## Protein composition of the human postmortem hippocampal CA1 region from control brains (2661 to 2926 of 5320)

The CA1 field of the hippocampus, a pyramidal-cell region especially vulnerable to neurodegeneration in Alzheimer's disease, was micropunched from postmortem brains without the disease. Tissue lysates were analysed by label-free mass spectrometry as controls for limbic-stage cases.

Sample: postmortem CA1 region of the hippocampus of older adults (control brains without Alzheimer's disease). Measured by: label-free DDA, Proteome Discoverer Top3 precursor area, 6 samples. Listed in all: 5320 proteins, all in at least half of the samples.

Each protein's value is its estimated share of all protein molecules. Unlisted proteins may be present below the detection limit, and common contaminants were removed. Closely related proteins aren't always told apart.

Rank	Gene	Protein name	Abundance (ppm)
2661	ARPC1B	Actin-related protein 2/3 complex subunit 1B	29
2662	CARMIL1	F-actin-uncapping protein LRRC16A	29
2663	CD38	ADP-ribosyl cyclase/cyclic ADP-ribose hydrolase 1	29
2664	GCLM	Glutamate--cysteine ligase regulatory subunit	29
2665	HID1	Protein HID1	29
2666	MMGT1	ER membrane protein complex subunit 5	29
2667	BID	BH3-interacting domain death agonist	29
2668	NDUFA1	NADH dehydrogenase [ubiquinone] 1 alpha subcomplex subunit 1	29
2669	PI4K2A	Phosphatidylinositol 4-kinase type 2-alpha	29
2670	ADK	Adenosine kinase	29
2671	DDI2	Protein DDI1 homolog 2	29
2672	PRKCD	Protein kinase C delta type	29
2673	INPP5A	Inositol polyphosphate-5-phosphatase A	29
2674	VAMP7	Vesicle-associated membrane protein 7	29
2675	DUSP23	Dual specificity protein phosphatase 23	29
2676	BROX	BRO1 domain-containing protein BROX	29
2677	MGLL	Monoglyceride lipase	29
2678	TSC22D2	TSC22 domain family protein 2	29
2679	SOS1	Son of sevenless homolog 1	29
2680	MOGS	Mannosyl-oligosaccharide glucosidase	29
2681	HSPA1L	Heat shock 70 kDa protein 1-like	29
2682	VPS36	Vacuolar protein-sorting-associated protein 36	29
2683	RANBP9	Ran-binding protein 9	29
2684	GMPR2	GMP reductase 2	29
2685	SKIC3	Superkiller complex protein 3	28
2686	RPL21	Large ribosomal subunit protein eL21	28
2687	MON2	Protein MON2 homolog	28
2688	SNRPA1	U2 small nuclear ribonucleoprotein A'	28
2689	PTPRC	Receptor-type tyrosine-protein phosphatase C	28
2690	PRPH	Peripherin	28
2691	CFL2	Cofilin-2	28
2692	FXYD6	FXYD domain-containing ion transport regulator 6	28
2693	AMBP	Protein AMBP	28
2694	APLP2	Amyloid beta precursor like protein 2	28
2695	GRSF1	G-rich sequence factor 1	28
2696	ARHGDIB	Rho GDP-dissociation inhibitor 2	28
2697	SHPK	Sedoheptulokinase	28
2698	ARIH1	E3 ubiquitin-protein ligase ARIH1	28
2699	DGKH	Diacylglycerol kinase eta	28
2700	SPCS3	Signal peptidase complex subunit 3	28
2701	TMT1B	Thiol S-methyltransferase TMT1B	28
2702	SLC2A13	Proton myo-inositol cotransporter	28
2703	AFG1L	AFG1-like ATPase	28
2704	CSNK1E	Casein kinase I isoform epsilon	28
2705	DCC	Netrin receptor DCC	28
2706	DENND5B	DENN domain-containing protein 5B	28
2707	ABCD2	ATP-binding cassette sub-family D member 2	28
2708	PIKFYVE	1-phosphatidylinositol 3-phosphate 5-kinase	28
2709	GMDS	GDP-mannose 4,6 dehydratase	28
2710	GABRA2	Gamma-aminobutyric acid receptor subunit alpha-2	28
2711	FAM162A	Protein FAM162A	28
2712	PPP2R5B	Serine/threonine-protein phosphatase 2A 56 kDa regulatory subunit beta isoform	28
2713	UCHL5	Ubiquitin carboxyl-terminal hydrolase isozyme L5	28
2714	PRPSAP1	Phosphoribosyl pyrophosphate synthase-associated protein 1	28
2715	TCEAL3	Transcription elongation factor A protein-like 3	28
2716	GFM1	Elongation factor G, mitochondrial	28
2717	SCGN	Secretagogin	28
2718	SMAP2	Stromal membrane-associated protein 2	28
2719	DYRK1A	Dual specificity tyrosine-phosphorylation-regulated kinase 1A	28
2720	NAV1	Neuron navigator 1	28
2721	S100A13	Protein S100-A13	28
2722	F3	Tissue factor	28
2723	GAMT	Guanidinoacetate N-methyltransferase	28
2724	NUDT14	Uridine diphosphate glucose pyrophosphatase NUDT14	28
2725	UPF2	Regulator of nonsense transcripts 2	28
2726	NOVA2	RNA-binding protein Nova-2	28
2727	TBCK	TBC domain-containing protein kinase-like protein	28
2728	PTPRF	Receptor-type tyrosine-protein phosphatase F	28
2729	GIPC1	PDZ domain-containing protein GIPC1	27
2730	NPC1	NPC intracellular cholesterol transporter 1	27
2731	SNU13	NHP2-like protein 1	27
2732	TRIM36	E3 ubiquitin-protein ligase TRIM36	27
2733	ITPKB	Inositol-trisphosphate 3-kinase B	27
2734	BCAP29	B-cell receptor-associated protein 29	27
2735	KNDC1	Kinase non-catalytic C-lobe domain-containing protein 1	27
2736	UBA6	Ubiquitin-like modifier-activating enzyme 6	27
2737	ASPH	Aspartyl/asparaginyl beta-hydroxylase	27
2738	SCO2	Protein SCO2 homolog, mitochondrial	27
2739	KATNB1	Katanin p80 WD40 repeat-containing subunit B1	27
2740	PRDX5	Peroxiredoxin-5, mitochondrial	27
2741	ABCF1	ATP-binding cassette sub-family F member 1	27
2742	EIF2B2	Translation initiation factor eIF2B subunit beta	27
2743	TPD52L1	Tumor protein D53	27
2744	KCND3	A-type voltage-gated potassium channel KCND3	27
2745	MAGI1	Membrane-associated guanylate kinase, WW and PDZ domain-containing protein 1	27
2746	ADORA1	Adenosine receptor A1	27
2747	GNPDA1	Glucosamine-6-phosphate deaminase 1	27
2748	HOOK1	Protein Hook homolog 1	27
2749	COMTD1	Catechol O-methyltransferase domain-containing protein 1	27
2750	SH2B1	SH2B adapter protein 1	27
2751	STAU1	Double-stranded RNA-binding protein Staufen homolog 1	27
2752	SSR4	Translocon-associated protein subunit delta	27
2753	TMEM160	Transmembrane protein 160	27
2754	ANKRD29	Ankyrin repeat domain-containing protein 29	27
2755	ERMP1	Endoplasmic reticulum metallopeptidase 1	27
2756	TAOK3	Serine/threonine-protein kinase TAO3	27
2757	CTPS2	CTP synthase 2	27
2758	CALB1	Calbindin	27
2759	FDX2	Ferredoxin-2, mitochondrial	27
2760	RLBP1	Retinaldehyde-binding protein 1	27
2761	HECTD3	E3 ubiquitin-protein ligase HECTD3	27
2762	ROBO1	Roundabout homolog 1	27
2763	TOM1L2	TOM1-like protein 2	27
2764	BRCC3	Lys-63-specific deubiquitinase BRCC36	27
2765	RILPL1	RILP-like protein 1	27
2766	BAG2	BAG family molecular chaperone regulator 2	27
2767	GCA	Grancalcin	27
2768	SDF2	Stromal cell-derived factor 2	27
2769	NT5C	5'(3')-deoxyribonucleotidase, cytosolic type	27
2770	PSMD9	26S proteasome non-ATPase regulatory subunit 9	27
2771	THRAP3	Thyroid hormone receptor-associated protein 3	27
2772	PRPF19	Pre-mRNA-processing factor 19	27
2773	DHODH	Dihydroorotate dehydrogenase (quinone), mitochondrial	27
2774	CLIC1	Chloride intracellular channel protein 1	27
2775	KCNJ6	G protein-activated inward rectifier potassium channel 2	27
2776	GMPPA	Mannose-1-phosphate guanylyltransferase regulatory subunit alpha	27
2777	SPON1	Spondin-1	27
2778	FOLH1	Glutamate carboxypeptidase 2	26
2779	TIAM1	Rho guanine nucleotide exchange factor TIAM1	26
2780	ACTN4	Alpha-actinin-4	26
2781	CMPK2	UMP-CMP kinase 2, mitochondrial	26
2782	PRKN	E3 ubiquitin-protein ligase parkin	26
2783	SARM1	NAD(+) hydrolase SARM1	26
2784	SLC22A5	Organic cation/carnitine transporter 2	26
2785	NAMPT	Nicotinamide phosphoribosyltransferase	26
2786	DDR1	Epithelial discoidin domain-containing receptor 1	26
2787	ADGRA1	Adhesion G protein-coupled receptor A1	26
2788	FNTA	Protein farnesyltransferase/geranylgeranyltransferase type-1 subunit alpha	26
2789	SHC3	SHC-transforming protein 3	26
2790	TMEM9	Proton-transporting V-type ATPase complex assembly regulator TMEM9	26
2791	STK39	STE20/SPS1-related proline-alanine-rich protein kinase	26
2792	ERGIC1	Endoplasmic reticulum-Golgi intermediate compartment protein 1	26
2793	SSR3	Translocon-associated protein subunit gamma	26
2794	ANKS1B	Ankyrin repeat and sterile alpha motif domain-containing protein 1B	26
2795	SLC16A1	Monocarboxylate transporter 1	26
2796	SLC27A1	Long-chain fatty acid transport protein 1	26
2797	INPP5K	Inositol polyphosphate 5-phosphatase K	26
2798	KIAA1671	Uncharacterized protein KIAA1671	26
2799	SPATA20	Spermatogenesis-associated protein 20	26
2800	SSR2	Translocon-associated protein subunit beta	26
2801	RABIF	Guanine nucleotide exchange factor MSS4	26
2802	FGFR1OP2	FGFR1 oncogene partner 2	26
2803	LPCAT1	Lysophosphatidylcholine acyltransferase 1	26
2804	STARD7	StAR-related lipid transfer protein 7, mitochondrial	26
2805	CDH11	Cadherin-11	26
2806	AHNAK2	Protein AHNAK2	26
2807	ATP11A	Phospholipid-transporting ATPase IH	26
2808	CD163	Scavenger receptor cysteine-rich type 1 protein M130	26
2809	DDX1	ATP-dependent RNA helicase DDX1	26
2810	SASH1	SAM and SH3 domain-containing protein 1	26
2811	TM9SF3	Transmembrane 9 superfamily member 3	26
2812	ATP2C1	Calcium-transporting ATPase type 2C member 1	26
2813	PACSIN2	Protein kinase C and casein kinase substrate in neurons protein 2	26
2814	OTUD6B	Deubiquitinase OTUD6B	26
2815	EML2	Echinoderm microtubule-associated protein-like 2	26
2816	KALRN	Kalirin	26
2817	EIF4G3	Eukaryotic translation initiation factor 4 gamma 3	26
2818	CPNE2	Copine-2	26
2819	TAB1	TGF-beta-activated kinase 1 and MAP3K7-binding protein 1	26
2820	BORCS6	BLOC-1-related complex subunit 6	25
2821	SLC6A9	Sodium- and chloride-dependent glycine transporter 1	25
2822	PLEC	Plectin	25
2823	SLC25A27	Mitochondrial uncoupling protein 4	25
2824	JAM2	Junctional adhesion molecule B	25
2825	OSTF1	Osteoclast-stimulating factor 1	25
2826	HAX1	HCLS1-associated protein X-1	25
2827	TRAPPC4	Trafficking protein particle complex subunit 4	25
2828	TMX3	Protein disulfide-isomerase TMX3	25
2829	F13A1	Coagulation factor XIII A chain	25
2830	SGSM2	Small G protein signaling modulator 2	25
2831	GLB1	Beta-galactosidase	25
2832	NLGN3	Neuroligin-3	25
2833	RNF7	RING-box protein 2	25
2834	MANF	Mesencephalic astrocyte-derived neurotrophic factor	25
2835	TMX4	Thioredoxin-related transmembrane protein 4	25
2836	NAPRT	Nicotinate phosphoribosyltransferase	25
2837	ARL8A	ADP-ribosylation factor-like protein 8A	25
2838	ATRN	Attractin	25
2839	RDH13	Retinol dehydrogenase 13	25
2840	FAM98B	Protein FAM98B	25
2841	STX16	Syntaxin-16	25
2842	FKBP3	Peptidyl-prolyl cis-trans isomerase FKBP3	25
2843	CDK14	Cyclin-dependent kinase 14	25
2844	MSRB2	Methionine-R-sulfoxide reductase B2, mitochondrial	25
2845	CACNA2D3	Voltage-dependent calcium channel subunit alpha-2/delta-3	25
2846	ATXN2	Ataxin-2	25
2847	IQSEC3	IQ motif and SEC7 domain-containing protein 3	25
2848	GIMAP4	GTPase IMAP family member 4	25
2849	TGFBI	Transforming growth factor-beta-induced protein ig-h3	25
2850	LSS	Lanosterol synthase	25
2851	ACOT8	Acyl-coenzyme A thioesterase 8	25
2852	CLCN7	H(+)/Cl(-) exchange transporter 7	25
2853	JPH3	Junctophilin-3	25
2854	SYNPO2	Synaptopodin-2	25
2855	SMYD3	Histone-lysine N-methyltransferase SMYD3	25
2856	TRAPPC3	Trafficking protein particle complex subunit 3	25
2857	SERPINC1	Antithrombin-III	25
2858	PIK3R4	Phosphoinositide 3-kinase regulatory subunit 4	25
2859	TTPAL	Alpha-tocopherol transfer protein-like	25
2860	VWA8	von Willebrand factor A domain-containing protein 8	25
2861	TBC1D13	TBC1 domain family member 13	25
2862	ABCA8	ABC-type organic anion transporter ABCA8	25
2863	GRIA4	Glutamate receptor 4	25
2864	TBC1D5	TBC1 domain family member 5	25
2865	BZW1	eIF5-mimic protein 2	25
2866	PPAT	Amidophosphoribosyltransferase	25
2867	TENM1	Teneurin-1	25
2868	CUL4B	Cullin-4B	25
2869	FAM81A	Protein FAM81A	24
2870	KIAA1549	UPF0606 protein KIAA1549	24
2871	ACOX1	Peroxisomal acyl-coenzyme A oxidase 1	24
2872	CC2D1B	Coiled-coil and C2 domain-containing protein 1B	24
2873	ACADSB	Short/branched chain specific acyl-CoA dehydrogenase, mitochondrial	24
2874	CCSAP	Centriole, cilia and spindle-associated protein	24
2875	MAPK9	Mitogen-activated protein kinase 9	24
2876	PAIP1	Polyadenylate-binding protein-interacting protein 1	24
2877	NUP155	Nuclear pore complex protein Nup155	24
2878	PIGS	GPI-anchor transamidase component PIGS	24
2879	RETREG2	Reticulophagy regulator 2	24
2880	MRI1	Methylthioribose-1-phosphate isomerase	24
2881	PRMT1	Protein arginine N-methyltransferase 1	24
2882	LZTFL1	Leucine zipper transcription factor-like protein 1	24
2883	TIMM29	Mitochondrial import inner membrane translocase subunit Tim29	24
2884	NGLY1	Peptide-N(4)-(N-acetyl-beta-glucosaminyl)asparagine amidase	24
2885	TMX2	Thioredoxin-related transmembrane protein 2	24
2886	ABCF3	ATP-binding cassette sub-family F member 3	24
2887	SERPINB1	Leukocyte elastase inhibitor	24
2888	SLC30A1	Proton-coupled zinc antiporter SLC30A1	24
2889	FRMD4A	FERM domain-containing protein 4A	24
2890	SLC22A23	Solute carrier family 22 member 23	24
2891	DIP2A	Disco-interacting protein 2 homolog A	24
2892	TRAPPC8	Trafficking protein particle complex subunit 8	24
2893	PDP1	[Pyruvate dehydrogenase [acetyl-transferring]]-phosphatase 1, mitochondrial	24
2894	LTN1	E3 ubiquitin-protein ligase listerin	24
2895	NDUFAF4	NADH dehydrogenase [ubiquinone] 1 alpha subcomplex assembly factor 4	24
2896	EIF2B3	Translation initiation factor eIF2B subunit gamma	24
2897	ABCB7	Iron-sulfur clusters transporter ABCB7, mitochondrial	24
2898	PHAF1	Phagosome assembly factor 1	24
2899	LRRFIP2	Leucine-rich repeat flightless-interacting protein 2	24
2900	DGUOK	Deoxyguanosine kinase, mitochondrial	24
2901	ZC3HAV1	Zinc finger CCCH-type antiviral protein 1	24
2902	CAPRIN1	Caprin-1	24
2903	HARS2	Histidine--tRNA ligase, mitochondrial	24
2904	EIF3F	Eukaryotic translation initiation factor 3 subunit F	24
2905	ALYREF	THO complex subunit 4	24
2906	RARS1	Arginine--tRNA ligase, cytoplasmic	24
2907	NUDT18	8-oxo-dGDP phosphatase NUDT18	24
2908	TIMM8A	Mitochondrial import inner membrane translocase subunit Tim8 A	24
2909	PVR	Poliovirus receptor	24
2910	FAM131B	Protein FAM131B	24
2911	ACY1	Aminoacylase-1	24
2912	NT5C2	Cytosolic purine 5'-nucleotidase	24
2913	TTYH3	Protein tweety homolog 3	24
2914	RAC3	Ras-related C3 botulinum toxin substrate 3	24
2915	PPP2R2D	Serine/threonine-protein phosphatase 2A 55 kDa regulatory subunit B delta isoform	24
2916	POLR2M	DNA-directed RNA polymerase II subunit GRINL1A, isoforms 4/5	24
2917	CAPN5	Calpain-5	24
2918	PRDX4	Peroxiredoxin-4	24
2919	RENBP	N-acylglucosamine 2-epimerase	24
2920	SF3A3	Splicing factor 3A subunit 3	24
2921	TMCO1	Calcium load-activated calcium channel	23
2922	HTRA1	Serine protease HTRA1	23
2923	ODR4	Protein odr-4 homolog	23
2924	CYBC1	Cytochrome b-245 chaperone 1	23
2925	FCSK	L-fucose kinase	23
2926	AIMP2	Aminoacyl tRNA synthase complex-interacting multifunctional protein 2	23